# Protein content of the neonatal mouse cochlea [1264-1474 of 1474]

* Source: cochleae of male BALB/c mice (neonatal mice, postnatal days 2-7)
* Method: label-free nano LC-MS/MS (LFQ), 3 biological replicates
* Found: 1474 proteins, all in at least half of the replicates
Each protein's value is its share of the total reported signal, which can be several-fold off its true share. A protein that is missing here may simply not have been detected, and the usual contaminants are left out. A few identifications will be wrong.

AH receptor-interacting protein (Aip): 37 ppm; Heat shock 70 kDa protein 12A (Hspa12a): 36 ppm; Dipeptidyl peptidase 1 (Ctsc): 36 ppm; Mitogen-activated protein kinase 1 (Mapk1): 36 ppm; DNA replication licensing factor MCM6 (Mcm6): 36 ppm; NADH dehydrogenase [ubiquinone] iron-sulfur protein 8, mitochondrial (Ndufs8): 36 ppm; Phosphatidylinositol transfer protein alpha isoform (Pitpna): 36 ppm; Amino acid transporter heavy chain SLC3A2 (Slc3a2): 36 ppm; Large proline-rich protein BAG6 (Bag6): 36 ppm; Eukaryotic translation initiation factor 3 subunit A (Eif3a): 36 ppm; Coagulation factor XIII A chain (F13a1): 36 ppm; LIM zinc-binding domain-containing Nebulette (Nebl): 35 ppm; Protein Hook homolog 3 (Hook3): 35 ppm; Growth arrest-specific protein 2 (Gas2): 35 ppm; Mapk-regulated corepressor-interacting protein 1 (Mcrip1): 35 ppm; Aminopeptidase B (Rnpep): 35 ppm; Phosphoacetylglucosamine mutase (Pgm3): 35 ppm; Translocon-associated protein subunit delta (Ssr4): 34 ppm; Calcium-regulated heat stable protein 1 (Carhsp1): 34 ppm; Microtubule-associated protein 2 (Map2): 34 ppm; Protein disulfide isomerase Creld2 (Creld2): 34 ppm; Complement factor B (Cfb): 34 ppm; Catechol O-methyltransferase (Comt): 34 ppm.
Large ribosomal subunit protein eL34 (Rpl34): 34 ppm; Adenosine 5'-monophosphoramidase HINT2 (Hint2): 33 ppm; Mitochondrial import inner membrane translocase subunit Tim8 B (Timm8b): 33 ppm; Vesicle-associated membrane protein 3 (Vamp3): 33 ppm; C-terminal-binding protein 2 (Ctbp2): 33 ppm; Kinesin light chain 1 (Klc1): 33 ppm; Alanyl-tRNA editing protein Aarsd1 (Aarsd1): 33 ppm; U6 snRNA-associated Sm-like protein LSm6 (Lsm6): 33 ppm; COMM domain-containing protein 3 (Commd3): 33 ppm; AP2-associated protein kinase 1 (Aak1): 33 ppm; Syntaxin-12 (Stx12): 33 ppm; Beta-glucuronidase (Gusb): 33 ppm; Programmed cell death protein 10 (Pdcd10): 33 ppm; COMM domain-containing protein 9 (Commd9): 32 ppm; Zona pellucida-like domain-containing protein 1 (Zpld1): 32 ppm; Mannose-1-phosphate guanylyltransferase regulatory subunit alpha (Gmppa): 32 ppm; Echinoderm microtubule-associated protein-like 2 (Eml2): 32 ppm; Collectin-12 (Colec12): 32 ppm; Chromobox protein homolog 5 (Cbx5): 32 ppm; Alpha-parvin (Parva): 32 ppm; Bifunctional 3'-phosphoadenosine 5'-phosphosulfate synthase 2 (Papss2): 32 ppm; Neuroplastin (Nptn): 31 ppm; Large ribosomal subunit protein uL13 (Rpl13a): 31 ppm.
Transportin-1 (Tnpo1/Tnpo2): 31 ppm; DnaJ homolog subfamily C member 3 (Dnajc3): 31 ppm; V-type proton ATPase subunit H (Atp6v1h): 31 ppm; Nuclear receptor coactivator 5 (Ncoa5): 31 ppm; Golgi resident protein GCP60 (Acbd3): 31 ppm; Immunoglobulin heavy constant gamma 2B (Ighg2b): 31 ppm; Tubulin--tyrosine ligase-like protein 12 (Ttll12): 31 ppm; ELKS/Rab6-interacting/CAST family member 1 (Erc1): 31 ppm; BAG family molecular chaperone regulator 3 (Bag3): 30 ppm; Peflin (Pef1): 30 ppm; Apolipoprotein D (Apod): 30 ppm; Serine/threonine-protein phosphatase 6 catalytic subunit (Ppp6c): 30 ppm; UDP-glucose 4-epimerase (Gale): 30 ppm; Protein mago nashi homolog 2 (Magohb/Magoh): 30 ppm; Crk-like protein (Crkl): 30 ppm; Glutathione S-transferase omega-1 (Gsto1): 30 ppm; Synaptojanin-2 (Synj2): 30 ppm; Dipeptidyl peptidase 2 (Dpp7): 30 ppm; Ubiquitin-like protein 4A (Ubl4a): 29 ppm; MKI67 FHA domain-interacting nucleolar phosphoprotein (Nifk): 29 ppm; Ubiquitin carboxyl-terminal hydrolase isozyme L5 (Uchl5): 29 ppm; Nuclear pore glycoprotein p62 (Nup62): 29 ppm; Peptidyl-prolyl cis-trans isomerase FKBP2 (Fkbp2): 29 ppm.
Microtubule-associated protein RP/EB family member 2 (Mapre2): 29 ppm; SNARE-associated protein Snapin (Snapin): 29 ppm; Y-box-binding protein 3 (Ybx3): 29 ppm; Mammalian ependymin-related protein 1 (Epdr1): 28 ppm; RNA-binding protein 39 (Rbm39): 28 ppm; Replication protein A 32 kDa subunit (Rpa2): 28 ppm; Plexin-B2 (Plxnb2): 28 ppm; Asparagine--tRNA ligase, cytoplasmic (Nars1): 28 ppm; Isochorismatase domain-containing protein 2A (Isoc2a): 28 ppm; ADP-sugar pyrophosphatase (Nudt5): 28 ppm; Arginine--tRNA ligase, cytoplasmic (Rars1): 28 ppm; Cilia- and flagella-associated protein 36 (Cfap36): 28 ppm; Splicing factor 45 (Rbm17): 28 ppm; Ubiquitin carboxyl-terminal hydrolase 14 (Usp14): 28 ppm; Syntenin-1 (Sdcbp): 28 ppm; Anamorsin (Ciapin1): 28 ppm; Arpin (Arpin): 27 ppm; Prolyl-tRNA synthetase associated domain-containing protein 1 (Prorsd1): 27 ppm; Integrin-binding sialoprotein (Ibsp): 27 ppm; U4/U6.U5 tri-snRNP-associated protein 1 (Sart1): 27 ppm; Pyridoxal phosphate homeostasis protein (Plpbp): 27 ppm; Cytochrome c oxidase subunit 6C (Cox6c): 27 ppm; Protein CREG1 (Creg1): 27 ppm.
Heat shock factor-binding protein 1 (Hsbp1): 27 ppm; U1 small nuclear ribonucleoprotein C (Snrpc): 27 ppm; Cation-independent mannose-6-phosphate receptor (Igf2r): 27 ppm; Vacuolar protein sorting-associated protein 4B (Vps4b): 27 ppm; Craniofacial development protein 1 (Cfdp1): 27 ppm; Inositol polyphosphate 1-phosphatase (Inpp1): 26 ppm; Protein MIX23 (Mix23): 26 ppm; DNA replication licensing factor MCM7 (Mcm7): 26 ppm; Zinc finger protein 428 (Znf428): 26 ppm; Oligoribonuclease, mitochondrial (Rexo2): 26 ppm; PDZ and LIM domain protein 7 (Pdlim7): 26 ppm; Sorting nexin-4 (Snx4): 26 ppm; Isoamyl acetate-hydrolyzing esterase 1 homolog (Iah1): 26 ppm; Glycogenin-1 (Gyg1): 26 ppm; Protein S100-A8 (S100a8): 26 ppm; Cytoplasmic dynein 1 light intermediate chain 2 (Dync1li2): 25 ppm; DNA repair nuclease/redox regulator APEX1 (Apex1): 25 ppm; Golgi apparatus protein 1 (Glg1): 25 ppm; Hepatocyte growth factor-regulated tyrosine kinase substrate (Hgs): 25 ppm; Alpha-2-antiplasmin (Serpinf2): 25 ppm; Uncharacterized protein FLJ45252 homolog (Q6PIU9): 25 ppm; Serine hydrolase BPHL (Bphl): 25 ppm; Costars family protein ABRACL (Abracl): 25 ppm.
Delta-1-pyrroline-5-carboxylate dehydrogenase, mitochondrial (Aldh4a1): 25 ppm; Tripeptidyl-peptidase 2 (Tpp2): 25 ppm; Twinfilin-2 (Twf2): 24 ppm; Dihydropyrimidinase-related protein 4 (Dpysl4): 24 ppm; BPTF-associated chromatin complex component 1 (Bacc1): 24 ppm; Heme-binding protein 1 (Hebp1): 24 ppm; Annexin A8 (Anxa8): 24 ppm; Procollagen galactosyltransferase 1 (Colgalt1): 24 ppm; Protein Red (Ik): 24 ppm; Anaphase-promoting complex subunit CDC26 (Cdc26): 24 ppm; Retinol-binding protein 4 (Rbp4): 24 ppm; Calcium-binding protein 39 (Cab39): 24 ppm; Huntingtin-interacting protein K (Hypk): 23 ppm; Protein-lysine 6-oxidase (Lox): 23 ppm; Allograft inflammatory factor 1-like (Aif1l): 23 ppm; Apoptosis inhibitor 5 (Api5): 23 ppm; Keratin, type I cytoskeletal 19 (Krt19): 23 ppm; A-kinase anchor protein 8 (Akap8): 23 ppm; ADP-ribosylation factor GTPase-activating protein 3 (Arfgap3): 23 ppm; Hexokinase-1 (Hk1): 23 ppm; DNA replication licensing factor MCM3 (Mcm3): 23 ppm; Na(+)/H(+) exchange regulatory cofactor NHE-RF2 (Nherf2): 22 ppm; Splicing factor 3A subunit 2 (Sf3a2): 22 ppm.
cAMP-dependent protein kinase type II-alpha regulatory subunit (Prkar2a): 22 ppm; Tensin-3 (Tns3): 22 ppm; Deaminated glutathione amidase (Nit1): 22 ppm; 182 kDa tankyrase-1-binding protein (Tnks1bp1): 22 ppm; Lon protease homolog, mitochondrial (Lonp1): 22 ppm; NADH dehydrogenase [ubiquinone] iron-sulfur protein 5 (Ndufs5): 22 ppm; ER membrane protein complex subunit 8 (Emc8): 22 ppm; Growth factor receptor-bound protein 2 (Grb2): 22 ppm; Hydroxymethylglutaryl-CoA synthase, mitochondrial (Hmgcs2): 21 ppm; Structural maintenance of chromosomes protein 3 (Smc3): 21 ppm; Fumarylacetoacetase (Fah): 21 ppm; Bifunctional polynucleotide phosphatase/kinase (Pnkp): 21 ppm; NudC domain-containing protein 2 (Nudcd2): 21 ppm; Polymerase delta-interacting protein 3 (Poldip3): 21 ppm; Tropomodulin-1 (Tmod1): 21 ppm; Elongation factor Ts, mitochondrial (Tsfm): 21 ppm; F-box-like/WD repeat-containing protein TBL1XR1 (Tbl1xr1): 21 ppm; Interferon-inducible double-stranded RNA-dependent protein kinase activator A (Prkra): 20 ppm; Eukaryotic translation initiation factor 3 subunit E (Eif3e): 20 ppm; E3 SUMO-protein ligase RanBP2 (Ranbp2): 20 ppm; H/ACA ribonucleoprotein complex subunit 2 (Nhp2): 20 ppm; Cysteine sulfinic acid decarboxylase (Csad): 20 ppm; Metallophosphoesterase MPPED2 (Mpped2/Mpped1): 20 ppm.
N-acylneuraminate cytidylyltransferase (Cmas): 20 ppm; Protein phosphatase 1 regulatory subunit 12A (Ppp1r12a): 20 ppm; mRNA export factor (Rae1): 19 ppm; Guanine nucleotide-binding protein subunit beta-4 (Gnb4): 19 ppm; Cell adhesion molecule 4 (Cadm4): 19 ppm; Alpha-taxilin (Txlna): 19 ppm; Glutamate--cysteine ligase regulatory subunit (Gclm): 19 ppm; Retinoid-inducible serine carboxypeptidase (Scpep1): 18 ppm; Protein Niban 2 (Niban2): 18 ppm; WD40 repeat-containing protein SMU1 (Smu1): 18 ppm; Myozenin-1 (Myoz1): 18 ppm; Lymphocyte-specific protein 1 (Lsp1): 18 ppm; Cell surface glycoprotein MUC18 (Mcam): 18 ppm; NmrA-like family domain-containing protein 1 (Nmral1): 18 ppm; D-aminoacyl-tRNA deacylase 2 (Dtd2): 17 ppm; Abl interactor 1 (Abi1): 17 ppm; Glycerol-3-phosphate dehydrogenase, mitochondrial (Gpd2): 17 ppm; BolA-like protein 1 (Bola1): 17 ppm; Protein disulfide-isomerase A5 (Pdia5): 17 ppm; Ubiquitin-fold modifier-conjugating enzyme 1 (Ufc1): 17 ppm; Golgin subfamily A member 3 (Golga3): 16 ppm; Forkhead box protein C1 (Foxc1): 15 ppm; GTPase HRas (Hras/Kras/Nras): 15 ppm.
Filamin-C (Flnc): 15 ppm; U4/U6 small nuclear ribonucleoprotein Prp4 (Prpf4): 15 ppm; Septin-6 (Septin6): 14 ppm; Synaptopodin (Synpo): 14 ppm; Vesicle-associated membrane protein-associated protein A (Vapa): 14 ppm; Band 3 anion transport protein (Slc4a1): 14 ppm; 45 kDa calcium-binding protein (Sdf4): 14 ppm; 5'-3' exoribonuclease 2 (Xrn2): 13 ppm; DNA-directed RNA polymerase II subunit RPB9 (Polr2i): 13 ppm; Eukaryotic translation initiation factor 4 gamma 1 (Eif4g1): 13 ppm; 4-aminobutyrate aminotransferase, mitochondrial (Abat): 13 ppm; THO complex subunit 6 homolog (Thoc6): 12 ppm; Ras-related protein Rab-10 (Rab10): 12 ppm; MAP7 domain-containing protein 1 (Map7d1): 12 ppm; Presequence protease, mitochondrial (Pitrm1): 12 ppm; (3R)-3-hydroxyacyl-CoA dehydrogenase (Hsd17b8): 12 ppm; Protein FAM107B (Fam107b): 11 ppm; ADP-ribosylation factor-binding protein GGA2 (Gga2/Gga1/Gga3): 11 ppm; DnaJ homolog subfamily B member 1 (Dnajb1): 11 ppm; Thrombospondin-2 (Thbs2): 11 ppm; Protein FAM114A2 (Fam114a2): 10 ppm; Aminoacyl tRNA synthase complex-interacting multifunctional protein 2 (Aimp2): 8.9 ppm; IST1 homolog (Ist1): 8.7 ppm.
Zinc finger CCCH domain-containing protein 11A (Zc3h11a): 7.6 ppm; Immunoglobulin-binding protein 1 (Igbp1): 6.4 ppm; Sarcalumenin (Srl): 6 ppm; Aspartyl/asparaginyl beta-hydroxylase (Asph): 4.8 ppm.